## E1 ubiquitin-activating enzyme (MGAL_10B049942), Mytilus galloprovincialis

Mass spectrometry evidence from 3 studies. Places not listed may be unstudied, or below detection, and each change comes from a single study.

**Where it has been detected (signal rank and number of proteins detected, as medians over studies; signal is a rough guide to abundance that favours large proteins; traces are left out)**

  gill  no. 64 of 3600 (1 study)
  hemocytes  no. 85 of 1100 (1 study)
  oocytes  no. 150 of 2700 (1 study)